Leaf proteome of the Arabidopsis thaliana hypk-1 mutant compared with wild type

Leaves of the Arabidopsis thaliana hypk-1 mutant and of wild-type plants were analysed by label-free proteomics. HYPK associates with the NatA N-terminal acetyltransferase complex (catalytic NAA10 and auxiliary NAA15) at the ribosome. There it is thought to support co-translational acetylation of nascent proteins.

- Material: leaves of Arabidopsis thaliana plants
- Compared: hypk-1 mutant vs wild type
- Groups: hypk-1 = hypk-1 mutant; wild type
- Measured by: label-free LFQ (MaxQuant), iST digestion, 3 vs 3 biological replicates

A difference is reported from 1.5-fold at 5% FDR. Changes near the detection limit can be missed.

Of 1201 proteins tested, 32 were higher and 32 lower in “hypk-1” than in “wild type”.

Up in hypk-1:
Gene name,Accession,Description,Fold change
At2g43590,O24658,Endochitinase At2g43590,3.9x
At4g16260,Q8VZJ2,"Probable glucan endo-1,3-beta-glucosidase At4g16260",3x
JAL23,O80948,Jacalin-related lectin 23,2.8x
PER21,Q42580,Peroxidase 21,2.8x
At3g16530,Q9LK72,Lectin-like protein At3g16530,2.5x
LEC,Q9LJR2,Lectin-like protein LEC,2.3x
PLP2,O48723,Patatin-like protein 2,2.3x
PER34,Q9SMU8,Peroxidase 34,2x
GSTF7,Q9SRY5,Glutathione S-transferase F7,2x
PBP1,O04314,PYK10-binding protein 1,2x
HIR3,Q9SRH6,Hypersensitive-induced response protein 3,1.9x
BG3,F4J270,"Probable glucan endo-1,3-beta-glucosidase BG3",1.8x
GLL23,Q8W4H8,Inactive GDSL esterase/lipase-like protein 23,1.8x
ARALYDRAFT_488161,D7M5A2,Uncharacterized protein,1.7x
HACL,Q9LF46,2-hydroxyacyl-CoA lyase,1.7x
RPT4B,Q9MAK9,26S proteasome regulatory subunit S10B homolog B,1.7x
XTH24,P24806,Xyloglucan endotransglucosylase/hydrolase protein 24,1.7x
At1g33590,F4HR88,Leucine-rich repeat (LRR) family protein,1.7x
GSTF2,P46422,Glutathione S-transferase F2,1.6x
CPN60B3,C0Z361,"Chaperonin 60 subunit beta 3, chloroplastic",1.6x
THFS,Q9SPK5,Formate--tetrahydrofolate ligase,1.6x
TGG2,Q9C5C2,Myrosinase 2,1.6x
MMT1,Q9LTB2,Methionine S-methyltransferase,1.6x
TGG1,P37702,Myrosinase 1,1.6x
At1g23130,O49304,At1g23130/T26J12_10,1.6x
At1g03230,Q9ZVS5,Eukaryotic aspartyl protease family protein,1.6x
GDH1,Q43314,Glutamate dehydrogenase 1,1.6x
GSTF10,P42761,Glutathione S-transferase F10,1.5x
At1g78830,Q9ZVA2,EP1-like glycoprotein 2,1.5x
BGAL6,Q9FFN4,Beta-galactosidase 6,1.5x
At5g14590,Q8LPJ5,"Isocitrate dehydrogenase [NADP], chloroplastic/mitochondrial",1.5x
GLN1-1,Q56WN1,Glutamine synthetase cytosolic isozyme 1-1,1.5x

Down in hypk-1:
Gene,Accession,Protein name,Fold change
COR15A,Q42512,"Protein COLD-REGULATED 15A, chloroplastic",3.1x
PSAN,P49107,"Photosystem I reaction center subunit N, chloroplastic",2.4x
RD29A,Q06738,Low-temperature-induced 78 kDa protein,2.4x
CBSX2,Q9C5D0,"CBS domain-containing protein CBSX2, chloroplastic",2.4x
ADF3,Q9ZSK4,Actin-depolymerizing factor 3,2.3x
COR15B,Q9SIN5,"Protein COLD-REGULATED 15B, chloroplastic",2.2x
COR47,P31168,Dehydrin COR47,2x
LIL3.2,Q6NKS4,"Light-harvesting complex-like protein 3 isotype 2, chloroplastic",2x
KIN2,P31169,Stress-induced protein KIN2,2x
CCOAOMT1,O49499,Caffeoyl-CoA O-methyltransferase 1,2x
CP29B,Q9ZUU4,"RNA-binding protein CP29B, chloroplastic",2x
NAA15,Q8VZM1,N-terminal acetyltransferase A complex auxiliary subunit NAA15,1.8x
GLDP1,Q94B78,"Glycine dehydrogenase (decarboxylating) 1, mitochondrial",1.8x
TRX3,Q42403,Thioredoxin H3,1.8x
AHA11/AHA4,Q9LV11,"ATPase 11, plasma membrane-type",1.8x
CYS1,Q945Q1,Cysteine proteinase inhibitor 1,1.8x
psbE,P56779,Cytochrome b559 subunit alpha,1.7x
psaB,D7KRB5,Photosystem I P700 chlorophyll a apoprotein A2,1.7x
ERD10,P42759,Dehydrin ERD10,1.7x
psbD,D7KRB9,Photosystem II D2 protein,1.7x
PTAC16,Q9STF2,"Protein PLASTID TRANSCRIPTIONALLY ACTIVE 16, chloroplastic",1.6x
JAL5,Q9ZU23,Jacalin-related lectin 5,1.6x
psbA,A0A2C9C3X9,Photosystem II protein D1,1.6x
ARALYDRAFT_482500,D7LHV7,Glycine cleavage system H protein,1.6x
LHCA2,Q9SYW8,"Photosystem I chlorophyll a/b-binding protein 2, chloroplastic",1.6x
LHCB5,Q9XF89,"Chlorophyll a-b binding protein CP26, chloroplastic",1.6x
PORB,P21218,"Protochlorophyllide reductase B, chloroplastic",1.6x
SHM1,Q9SZJ5,"Serine hydroxymethyltransferase 1, mitochondrial",1.6x
GGH2,O65355,Gamma-glutamyl hydrolase 2,1.5x
STIC2,O82230,"Nucleoid-associated protein At2g24020, chloroplastic",1.5x
psaD1/PSAD2,Q9S7H1,"Photosystem I reaction center subunit II-1, chloroplastic",1.5x
At1g54500,Q9SLI4,At1g54500/F20D21_31,1.5x

The NatA auxiliary subunit NAA15 is lower in the mutant, consistent with HYPK helping to maintain NatA levels. Proteins that rise include defence-related ones: an endochitinase, glucanases, lectins, peroxidases, phi-class glutathione S-transferases and myrosinases. Proteins that fall include cold- and dehydration-responsive ones (COR15A, COR15B, RD29A, COR47, KIN2, ERD10) and several photosystem subunits.